amiA N-acetylmuramoyl-L-alanine amidase AmiA, Escherichia coli [P36548]

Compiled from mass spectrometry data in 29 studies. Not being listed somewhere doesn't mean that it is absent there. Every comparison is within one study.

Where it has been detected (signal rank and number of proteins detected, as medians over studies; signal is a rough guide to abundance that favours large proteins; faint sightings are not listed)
  cultured cells (Escherichia coli with Escherichia virus T7) — no. 900 of 2700 (1 study)
  cultured cells — no. 1100 of 2100 (24 studies, middle half 920 to 1300)
  biofilm — no. 1300 of 2400 (1 study)
  SNU-C5 cells (Homo sapiens with Escherichia coli) — no. 5700 of 9100 (1 study)

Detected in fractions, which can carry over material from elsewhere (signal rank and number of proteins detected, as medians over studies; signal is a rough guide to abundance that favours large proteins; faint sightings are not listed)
  cultured cells, 50S ribosomal subunits — no. 150 of 560 (1 study)

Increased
  nitroxoline-resistant mutant M1 vs wild type — Escherichia coli ATCC 25922 grown to early stationary phase in Mueller-Hinton broth — 2.4x (n=4)
  nitroxoline-resistant mutant M7 vs wild type — Escherichia coli ATCC 25922 grown to early stationary phase in Mueller-Hinton broth — 2.1x (n=4)
  nitroxoline-resistant mutant M10 vs wild type — Escherichia coli ATCC 25922 grown to early stationary phase in Mueller-Hinton broth — 3.2x (n=4)

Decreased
  editing-deficient IleRS vs wild-type IleRS, both with clpB deletion and valine added — Escherichia coli K-12 cells — 1.9x (n=4)
  valine added vs no addition, editing-deficient IleRS with clpB deletion — Escherichia coli K-12 cells — 1.8x (n=4)
  valine added vs no addition, editing-deficient IleRS — Escherichia coli K-12 cells — 1.8x (n=4)
  lon E240K suppressor vs rnpA49 parent, both at 30 C — Escherichia coli K-12 MG1655 cultures — 1.3x (n=2)
  5x rnpA49 amplification vs rnpA49 parent, both at 30 C — Escherichia coli K-12 MG1655 cultures — 1.3x (n=2)

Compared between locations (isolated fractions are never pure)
  Tris/SDS-soluble fraction vs Tris-soluble fraction — Escherichia coli K-12 MG1655 cells grown in LB to early stationary phase — quantified only in SDS-soluble (n=3)